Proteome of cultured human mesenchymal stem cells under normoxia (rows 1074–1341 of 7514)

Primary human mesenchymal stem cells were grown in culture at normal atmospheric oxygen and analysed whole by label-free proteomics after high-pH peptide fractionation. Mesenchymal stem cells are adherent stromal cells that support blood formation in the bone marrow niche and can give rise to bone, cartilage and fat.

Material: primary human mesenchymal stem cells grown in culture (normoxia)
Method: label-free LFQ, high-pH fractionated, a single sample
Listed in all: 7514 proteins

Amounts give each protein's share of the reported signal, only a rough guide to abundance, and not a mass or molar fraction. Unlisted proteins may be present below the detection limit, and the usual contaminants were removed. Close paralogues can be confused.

ACSL3 – Fatty acid CoA ligase Acsl3	0.014%
UNC45A – Protein unc-45 homolog A	0.014%
THOP1 – Thimet oligopeptidase	0.014%
NUP107 – Nuclear pore complex protein Nup107	0.014%
STUB1 – E3 ubiquitin-protein ligase CHIP	0.014%
VPS4A – Vacuolar protein sorting-associated protein 4A	0.014%
ATXN10 – Ataxin-10	0.014%
RBM4 – RNA-binding protein 4	0.014%
IGF2BP2 – Insulin-like growth factor 2 mRNA-binding protein 2	0.014%
CTTNBP2NL – CTTNBP2 N-terminal-like protein	0.014%
EIF1AX – Eukaryotic translation initiation factor 1A, X-chromosomal	0.014%
PTGR1 – Prostaglandin reductase 1	0.014%
AIMP2 – Aminoacyl tRNA synthase complex-interacting multifunctional protein 2	0.014%
CUL4B – Cullin-4B	0.014%
VPS29 – Vacuolar protein sorting-associated protein 29	0.014%
JCAD – Junctional cadherin 5-associated protein	0.014%
UBXN4 – UBX domain-containing protein 4	0.014%
EIF3J – Eukaryotic translation initiation factor 3 subunit J	0.014%
LAMP1 – Lysosome-associated membrane glycoprotein 1	0.014%
TRIP11 – Thyroid receptor-interacting protein 11	0.014%
STAT3 – Signal transducer and activator of transcription 3	0.014%
SORBS2 – Sorbin and SH3 domain-containing protein 2	0.014%
MYBBP1A – Myb-binding protein 1A	0.014%
SRP19 – Signal recognition particle 19 kDa protein	0.014%
RO60 – RNA-binding protein RO60	0.014%
EDC4 – Enhancer of mRNA-decapping protein 4	0.014%
EDF1 – Endothelial differentiation-related factor 1	0.014%
SNX12 – Sorting nexin-12	0.014%
AHCYL1 – S-adenosylhomocysteine hydrolase-like protein 1	0.014%
SH3KBP1 – SH3 domain-containing kinase-binding protein 1	0.014%
ADK – Adenosine kinase	0.014%
SH3PXD2B – SH3 and PX domain-containing protein 2B	0.014%
ALYREF – THO complex subunit 4	0.014%
PTMA – Prothymosin alpha	0.014%
REEP5 – Receptor expression-enhancing protein 5	0.014%
SUCLG1 – Succinate--CoA ligase [ADP/GDP-forming] subunit alpha, mitochondrial	0.014%
GLRX – Glutaredoxin-1	0.014%
KANK2 – KN motif and ankyrin repeat domain-containing protein 2	0.014%
EHBP1 – EH domain-binding protein 1	0.014%
MTA2 – Metastasis-associated protein MTA2	0.014%
MCM4 – DNA replication licensing factor MCM4	0.014%
VAMP3 – Vesicle-associated membrane protein 3	0.014%
PSMD10 – 26S proteasome non-ATPase regulatory subunit 10	0.014%
CASP3 – Caspase-3	0.014%
SMC2 – Structural maintenance of chromosomes protein 2	0.014%
PIN4 – Peptidyl-prolyl cis-trans isomerase NIMA-interacting 4	0.014%
TRIP6 – Thyroid receptor-interacting protein 6	0.014%
PITPNB – Phosphatidylinositol transfer protein beta isoform	0.014%
DAB2 – Disabled homolog 2	0.013%
AP3D1 – AP-3 complex subunit delta-1	0.013%
SNU13 – NHP2-like protein 1	0.013%
SUCLG2 – Succinate--CoA ligase [GDP-forming] subunit beta, mitochondrial	0.013%
SCYL1 – N-terminal kinase-like protein	0.013%
PSMB3 – Proteasome subunit beta type-3	0.013%
NDRG1 – Protein NDRG1	0.013%
RTN4 – Reticulon-4	0.013%
STK10 – Serine/threonine-protein kinase 10	0.013%
JPT2 – Jupiter microtubule associated homolog 2	0.013%
UQCRC1 – Cytochrome b-c1 complex subunit 1, mitochondrial	0.013%
NES – Nestin	0.013%
PRKACB – cAMP-dependent protein kinase catalytic subunit beta	0.013%
PPP1R7 – Protein phosphatase 1 regulatory subunit 7	0.013%
STAU1 – Double-stranded RNA-binding protein Staufen homolog 1	0.013%
DEK – Protein DEK	0.013%
CHORDC1 – Cysteine and histidine-rich domain-containing protein 1	0.013%
VBP1 – Prefoldin subunit 3	0.013%
MCM2 – DNA replication licensing factor MCM2	0.013%
ESYT2 – Extended synaptotagmin-2	0.013%
RAP1GDS1 – Rap1 GTPase-GDP dissociation stimulator 1	0.013%
NAGK – N-acetyl-D-glucosamine kinase	0.013%
GTF2I – General transcription factor II-I	0.013%
WASHC2A – WASH complex subunit 2A	0.013%
RRM1 – Ribonucleoside-diphosphate reductase large subunit	0.013%
ARPC1A – Actin-related protein 2/3 complex subunit 1A	0.013%
MCM3 – DNA replication licensing factor MCM3	0.013%
SPATS2L – SPATS2-like protein	0.013%
H1-2 – Histone H1.2	0.013%
EIF2AK2 – Interferon-induced, double-stranded RNA-activated protein kinase	0.013%
TXNDC12 – Thioredoxin domain-containing protein 12	0.013%
H1-0 – Histone H1.0	0.013%
ATAD3A – ATPase family AAA domain-containing protein 3A	0.013%
RFTN1 – Raftlin	0.013%
CBR3 – Carbonyl reductase [NADPH] 3	0.013%
TFG – Protein TFG	0.013%
HMGN1 – Non-histone chromosomal protein HMG-14	0.013%
ITGA5 – Integrin alpha-5	0.013%
FLOT1 – Flotillin-1	0.013%
PLAA – Phospholipase A-2-activating protein	0.013%
RCC2 – Protein RCC2	0.013%
CNN1 – Calponin-1	0.013%
SRSF6 – Serine/arginine-rich splicing factor 6	0.013%
LONRF2 – LON peptidase N-terminal domain and RING finger protein 2	0.013%
GNG5 – Guanine nucleotide-binding protein G(I)/G(S)/G(O) subunit gamma-5	0.013%
STOML2 – Stomatin-like protein 2, mitochondrial	0.013%
IKBIP – Inhibitor of nuclear factor kappa-B kinase-interacting protein	0.013%
PREP – Prolyl endopeptidase	0.013%
HCFC1 – Host cell factor 1	0.013%
COL6A2 – Collagen alpha-2(VI) chain	0.013%
AKR7A2 – Aflatoxin B1 aldehyde reductase member 2	0.013%
NEK7 – Serine/threonine-protein kinase Nek7	0.013%
DAZAP1 – DAZ-associated protein 1	0.013%
SRSF9 – Serine/arginine-rich splicing factor 9	0.013%
RABGAP1 – Rab GTPase-activating protein 1	0.013%
DYNC1LI2 – Cytoplasmic dynein 1 light intermediate chain 2	0.013%
IPO7 – Importin-7	0.013%
UMPS – Uridine 5'-monophosphate synthase	0.013%
NAMPT – Nicotinamide phosphoribosyltransferase	0.013%
PAFAH1B3 – Platelet-activating factor acetylhydrolase IB subunit alpha1	0.012%
UCHL3 – Ubiquitin carboxyl-terminal hydrolase isozyme L3	0.012%
DNAJB11 – DnaJ homolog subfamily B member 11	0.012%
TSN – Translin	0.012%
MKI67 – Proliferation marker protein Ki-67	0.012%
ARL3 – ADP-ribosylation factor-like protein 3	0.012%
SLC25A3 – Solute carrier family 25 member 3	0.012%
CTSZ – Cathepsin Z	0.012%
REXO2 – Oligoribonuclease, mitochondrial	0.012%
PSMD9 – 26S proteasome non-ATPase regulatory subunit 9	0.012%
KPNA3 – Importin subunit alpha-4	0.012%
CCDC47 – PAT complex subunit CCDC47	0.012%
PHLDB1 – Pleckstrin homology-like domain family B member 1	0.012%
AKR1C3 – Aldo-keto reductase family 1 member C3	0.012%
NUDT21 – Cleavage and polyadenylation specificity factor subunit 5	0.012%
DUT – Deoxyuridine 5'-triphosphate nucleotidohydrolase, mitochondrial	0.012%
SMAP – Small acidic protein	0.012%
FKBP15 – FK506-binding protein 15	0.012%
ATXN2 – Ataxin-2	0.012%
AP1B1 – AP-1 complex subunit beta-1	0.012%
ADSL – Adenylosuccinate lyase	0.012%
TCERG1 – Transcription elongation regulator 1	0.012%
RBM25 – RNA-binding protein 25	0.012%
OGDH – 2-oxoglutarate dehydrogenase complex component E1	0.012%
DDX42 – ATP-dependent RNA helicase DDX42	0.012%
LGMN – Legumain	0.012%
PNN – Pinin	0.012%
MAP2K2 – Dual specificity mitogen-activated protein kinase kinase 2	0.012%
HEBP1 – Heme-binding protein 1	0.012%
FLOT2 – Flotillin-2	0.012%
TCEA1 – Transcription elongation factor A protein 1	0.012%
PPFIBP1 – Liprin-beta-1	0.012%
PSMB5 – Proteasome subunit beta type-5	0.012%
SAFB2 – Scaffold attachment factor B2	0.012%
GET3 – ATPase GET3	0.012%
ABCF2 – ATP-binding cassette sub-family F member 2	0.012%
MAT2B – Methionine adenosyltransferase 2 subunit beta	0.012%
CRYZ – Quinone oxidoreductase	0.012%
PCOLCE – Procollagen C-endopeptidase enhancer 1	0.012%
RAB2A – Ras-related protein Rab-2A	0.012%
TTLL12 – Tubulin--tyrosine ligase-like protein 12	0.012%
GTPBP4 – GTP-binding protein 4	0.012%
TOP2B – DNA topoisomerase 2-beta	0.012%
SF3A2 – Splicing factor 3A subunit 2	0.012%
FUS – RNA-binding protein FUS	0.012%
POLR2A – DNA-directed RNA polymerase II subunit RPB1	0.012%
KPNA6 – Importin subunit alpha-7	0.012%
SEMA7A – Semaphorin-7A	0.012%
PGM2 – Phosphopentomutase	0.012%
UFL1 – E3 UFM1-protein ligase 1	0.012%
PSME3 – Proteasome activator complex subunit 3	0.012%
UBE2M – NEDD8-conjugating enzyme Ubc12	0.012%
GBF1 – Golgi-specific brefeldin A-resistance guanine nucleotide exchange factor 1	0.012%
ATP6V1G1 – V-type proton ATPase subunit G 1	0.012%
PTPN11 – Tyrosine-protein phosphatase non-receptor type 11	0.012%
SNRPD1 – Small nuclear ribonucleoprotein Sm D1	0.012%
OPA1 – Dynamin-like GTPase OPA1, mitochondrial	0.012%
UBXN1 – UBX domain-containing protein 1	0.012%
SPTLC1 – Serine palmitoyltransferase 1	0.012%
BPNT1 – 3'(2'),5'-bisphosphate nucleotidase 1	0.012%
NUCB2 – Nucleobindin-2	0.012%
MAGED2 – Melanoma-associated antigen D2	0.012%
PITPNA – Phosphatidylinositol transfer protein alpha isoform	0.012%
CUL3 – Cullin-3	0.012%
ARFGAP1 – ADP-ribosylation factor GTPase-activating protein 1	0.012%
TTC1 – Tetratricopeptide repeat protein 1	0.012%
PITRM1 – Presequence protease, mitochondrial	0.012%
TIAL1 – Nucleolysin TIAR	0.012%
HERC4 – Probable E3 ubiquitin-protein ligase HERC4	0.012%
PPID – Peptidyl-prolyl cis-trans isomerase D	0.011%
GSTK1 – Glutathione S-transferase kappa 1	0.011%
RPA1 – Replication protein A 70 kDa DNA-binding subunit	0.011%
GOT2 – Aspartate aminotransferase, mitochondrial	0.011%
VAPB – Vesicle-associated membrane protein-associated protein B/C	0.011%
RELA – Transcription factor p65	0.011%
RNF213 – E3 ubiquitin-protein ligase RNF213	0.011%
ACAA1 – 3-ketoacyl-CoA thiolase, peroxisomal	0.011%
API5 – Apoptosis inhibitor 5	0.011%
GCC2 – GRIP and coiled-coil domain-containing protein 2	0.011%
SMARCC2 – SWI/SNF complex subunit SMARCC2	0.011%
POLR2B – DNA-directed RNA polymerase II subunit RPB2	0.011%
RAC1 – Ras-related C3 botulinum toxin substrate 1	0.011%
CACNA2D1 – Voltage-dependent calcium channel subunit alpha-2/delta-1	0.011%
ITPA – Inosine triphosphate pyrophosphatase	0.011%
RAE1 – mRNA export factor RAE1	0.011%
PLXNB2 – Plexin-B2	0.011%
LAMB2 – Laminin subunit beta-2	0.011%
MICAL1 – [F-actin]-monooxygenase MICAL1	0.011%
DDOST – Dolichyl-diphosphooligosaccharide--protein glycosyltransferase 48 kDa subunit	0.011%
DYNLL1 – Dynein light chain 1, cytoplasmic	0.011%
TCOF1 – Treacle protein	0.011%
IDE – Insulin-degrading enzyme	0.011%
SNRPA1 – U2 small nuclear ribonucleoprotein A'	0.011%
MYL1 – Myosin light chain 1/3, skeletal muscle isoform	0.011%
AIP – AH receptor-interacting protein	0.011%
NEDD8 – Ubiquitin-like protein NEDD8	0.011%
HBS1L – HBS1-like protein	0.011%
SNRPG/SNRPGP15 – Small nuclear ribonucleoprotein G	0.011%
SERPINE1 – Plasminogen activator inhibitor 1	0.011%
POLDIP3 – Polymerase delta-interacting protein 3	0.011%
HSPB6 – Heat shock protein beta-6	0.011%
WASHC4 – WASH complex subunit 4	0.011%
CPT1A – Carnitine O-palmitoyltransferase 1, liver isoform	0.011%
MYO9B – Unconventional myosin-IXb	0.011%
KPNA2 – Importin subunit alpha-1	0.011%
SART3 – Spliceosome associated factor 3, U4/U6 recycling protein	0.011%
OTUB1 – Ubiquitin thioesterase OTUB1	0.011%
DLST – Dihydrolipoyllysine-residue succinyltransferase component of 2-oxoglutarate dehydrogenase complex, mitochondrial	0.011%
STX12 – Syntaxin-12	0.011%
MCM5 – DNA replication licensing factor MCM5	0.011%
AGFG1 – Arf-GAP domain and FG repeat-containing protein 1	0.011%
SIPA1L3 – Signal-induced proliferation-associated 1-like protein 3	0.011%
HNRNPLL – Heterogeneous nuclear ribonucleoprotein L-like	0.011%
RAB5C – Ras-related protein Rab-5C	0.011%
COPZ1 – Coatomer subunit zeta-1	0.011%
CDC42EP3 – Cdc42 effector protein 3	0.011%
PDXDC1 – Pyridoxal-dependent decarboxylase domain-containing protein 1	0.011%
SCRN1 – Secernin-1	0.011%
RCN2 – Reticulocalbin-2	0.011%
ACP1 – Low molecular weight phosphotyrosine protein phosphatase	0.011%
ARHGEF1 – Rho guanine nucleotide exchange factor 1	0.011%
ECI2 – Enoyl-CoA delta isomerase 2	0.011%
S100A4 – Protein S100-A4	0.011%
MTCL1 – Microtubule cross-linking factor 1	0.011%
DENR – Density-regulated protein	0.011%
BGN – Biglycan	0.011%
ZNF598 – E3 ubiquitin-protein ligase ZNF598	0.011%
NUFIP2 – FMR1-interacting protein NUFIP2	0.011%
SETD7 – Histone-lysine N-methyltransferase SETD7	0.011%
ATP6V1E1 – V-type proton ATPase subunit E 1	0.011%
STX7 – Syntaxin-7	0.011%
HADH – Hydroxyacyl-coenzyme A dehydrogenase, mitochondrial	0.011%
SEC14L2 – SEC14-like protein 2	0.011%
PRKCB – Protein kinase C beta type	0.011%
YAP1 – Transcriptional coactivator YAP1	0.011%
MRPL12 – Large ribosomal subunit protein bL12m	0.011%
TRMT112 – Multifunctional methyltransferase subunit TRM112-like protein	0.011%
HK2 – Hexokinase-2	0.011%
PDCD11 – Protein RRP5 homolog	0.011%
PRKRA – Interferon-inducible double-stranded RNA-dependent protein kinase activator A	0.011%
SART1 – U4/U6.U5 tri-snRNP-associated protein 1	0.011%
USP7 – Ubiquitin carboxyl-terminal hydrolase 7	0.011%
RSU1 – Ras suppressor protein 1	0.011%
CCDC6 – Coiled-coil domain-containing protein 6	0.011%
OXCT1 – Succinyl-CoA:3-ketoacid coenzyme A transferase 1, mitochondrial	0.011%
GPS1 – COP9 signalosome complex subunit 1	0.011%
MYO18A – Unconventional myosin-XVIIIa	0.01%
YTHDF2 – YTH domain-containing family protein 2	0.01%
SLTM – SAFB-like transcription modulator	0.01%
WDR44 – WD repeat-containing protein 44	0.01%
COX5B – Cytochrome c oxidase subunit 5B, mitochondrial	0.01%
SON – Protein SON	0.01%
HSD17B12 – Very-long-chain 3-oxoacyl-CoA reductase	0.01%
SSRP1 – FACT complex subunit SSRP1	0.01%
PSMD5 – 26S proteasome non-ATPase regulatory subunit 5	0.01%
QKI – KH domain-containing RNA-binding protein QKI	0.01%
YTHDF3 – YTH domain-containing family protein 3	0.01%
NAE1 – NEDD8-activating enzyme E1 regulatory subunit	0.01%
GNL3 – Guanine nucleotide-binding protein-like 3	0.01%
COX6A1 – Cytochrome c oxidase subunit 6A1, mitochondrial	0.01%
CCDC22 – Coiled-coil domain-containing protein 22	0.01%